**MYOZ2 (Myozenin-2), Homo sapiens**

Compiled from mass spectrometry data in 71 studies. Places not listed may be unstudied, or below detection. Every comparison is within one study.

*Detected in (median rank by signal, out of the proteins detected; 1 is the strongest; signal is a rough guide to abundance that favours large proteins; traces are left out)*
- left ventricle myocardium  rank 43 of 2700 (3 studies, 18 to 1700)
- left ventricle  rank 82 of 5000 (5 studies, 63 to 580)
- heart left ventricle  rank 70 of 3100 (5 studies, 46 to 540)
- heart  rank 100 of 2800 (5 studies, 53 to 350)
- interventricular septum  rank 160 of 5400 (1 study)
- iPSC-derived cardiomyocytes  rank 150 of 3300 (5 studies, 120 to 450)
- skeletal muscle fibers  rank 140 of 2200 (7 studies, 73 to 450)
- left atrial appendage  rank 140 of 2200 (1 study)
- right atrial appendage  rank 200 of 3900 (1 study)
- myocardium  rank 200 of 2800 (1 study)
- soleus muscle  rank 260 of 4700 (2 studies, 190 to 320)
- cardiac organoids  rank 300 of 5200 (2 studies, 140 to 460)
- type 1 skeletal muscle fibers  rank 190 of 1900 (1 study)
- skeletal muscle  rank 220 of 2100 (15 studies, middle half 200 to 260)
- right atrium  rank 470 of 5200 (2 studies, 460 to 480)
- left atrium  rank 530 of 5300 (1 study)
- muscle-tendon tissue  rank 420 of 3000 (1 study)
- stem cell-derived cardiomyocyte aggregates  rank 660 of 4000 (1 study)
- skeletal muscle interstitial fluid  rank 210 of 380 (1 study)
- cardiac microtissue  rank 770 of 3300 (1 study)
- iPSC-derived cardioids  rank 1100 of 4600 (1 study)
- mitral valve  rank 1000 of 3000 (1 study)
- decidua  rank 910 of 1900 (1 study)
- anus  rank 1100 of 2600 (1 study)
- right ventricle myocardium  rank 1100 of 2600 (1 study)
- type 2 skeletal muscle fibers  rank 960 of 1900 (1 study)
- midbrain organoids  rank 2400 of 6300 (1 study)
- infrarenal aorta  rank 1600 of 2300 (1 study)
- thoracic aorta  rank 3500 of 6800 (1 study)
- iPSC-derived cardiac cells  rank 4100 of 6800 (1 study)
- valve interstitial cells  rank 4300 of 7600 (1 study)
- head and neck squamous cell carcinoma tumor  rank 6200 of 9200 (1 study)

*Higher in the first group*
- follistatin vs untreated — human embryonic stem cell-derived skeletal muscle myotubes (GENEA016 line) differentiated in culture — 2× (n=3)
- day 60 vs day 5 of maturation, wild type — human iPSC-derived cardiomyocytes — 290× (n=3)
- day 60 vs day 5 of maturation, cTnC D65A mutant — human iPSC-derived cardiomyocytes — 31× (n=3)
- IGF1 supplementation vs none, day 3 of differentiation — primary human myotubes differentiated in culture from skeletal muscle myoblasts in serum-free medium — 2.5× (n=4)
- IGF1 supplementation vs none, day 5 of differentiation — primary human myotubes differentiated in culture from skeletal muscle myoblasts in serum-free medium — 1.5× (n=4)
- day 10 vs day 1 of differentiation, without IGF1 — primary human myotubes differentiated in culture from skeletal muscle myoblasts in serum-free medium — 17× (n=4)
- day 10 vs day 1 of differentiation, with IGF1 — primary human myotubes differentiated in culture from skeletal muscle myoblasts in serum-free medium — 5.5× (n=4)

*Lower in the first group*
- aneurysm tissue without thrombus vs control aorta — infrarenal abdominal aorta tissue from human adults — 7.7× (n=5)
- HFrEF with right ventricular dysfunction vs non-failing donor hearts — right ventricular myocardium of human hearts — 2.3× (n=10)

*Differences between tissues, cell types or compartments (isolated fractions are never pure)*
- density fraction 7 (mitochondria-enriched EVs) vs fraction 4 (endo-lysosomal-enriched EVs) — extracellular vesicles isolated by density gradient from postmortem brain tissue of individuals with Alzheimer's disease — 2× higher (n=8)
- type II vs type I fibers, before training — Homo sapiens skeletal muscle — 28× lower (n=12)
- type II vs type I fibers, before training — Homo sapiens skeletal muscle — 20× lower (n=12)
- fast-twitch vs slow-twitch fibers, before training — Homo sapiens skeletal muscle fibers — 150× lower (n=5)
- type 2 vs type 1 fibres, before training — Homo sapiens — 9.1× lower (n=5)

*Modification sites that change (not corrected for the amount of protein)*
- S116 phosphorylation (Q9NPC6): advanced heart failure vs non-failing control — left ventricle myocardium of adult humans — 1.5× lower (n=8)
- S37 phosphorylation (Q9NPC6): advanced heart failure vs non-failing control — left ventricle myocardium of adult humans — 3.8× lower (n=8)
- T190 phosphorylation (Q9NPC6): advanced heart failure vs non-failing control — left ventricle myocardium of adult humans — 1.6× lower (n=8)